**asf1ab, Histone chaperone asf1a-B, Xenopus laevis**

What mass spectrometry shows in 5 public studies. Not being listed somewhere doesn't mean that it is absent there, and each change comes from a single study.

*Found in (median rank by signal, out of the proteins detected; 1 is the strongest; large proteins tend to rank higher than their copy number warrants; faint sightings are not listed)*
* oocytes — no. 800 of 5100 (1 study)

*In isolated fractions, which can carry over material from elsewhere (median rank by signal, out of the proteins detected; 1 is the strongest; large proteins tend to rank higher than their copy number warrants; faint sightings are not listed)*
* egg extract, chromatin — no. 300 of 1100 (2 studies, 300 to 310)

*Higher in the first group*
* Xenopus laevis A6-MCI kidney epithelial cells (inducible Multicilin) | dexamethasone (24 h) vs not induced | 1.9× (n=3)
* sperm chromatin re-isolated from Xenopus laevis egg extract | UV-C irradiated DNA vs untreated DNA | 1.6× (n=4)

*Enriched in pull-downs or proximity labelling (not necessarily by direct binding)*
* DNA-bead pull-downs from Xenopus laevis egg extract | DNA beads vs control | 3.2× (n=4)